# Uncharacterized protein (NWMN_0364), Staphylococcus aureus

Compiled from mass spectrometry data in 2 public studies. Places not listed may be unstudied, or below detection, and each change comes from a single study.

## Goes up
- nanopillar surface NW-850-5 vs smooth titanium control surface — Staphylococcus aureus Newman cells recovered from titanium discs after 24 h — 1.5x (n=3)
- crizotinib (0.5x MIC, 1 h) vs untreated — S. aureus Newman cultured in TSB — 2.4x (n=3)
- crizotinib (0.5x MIC, 2 h) vs untreated — S. aureus Newman cultured in TSB — 2.4x (n=3)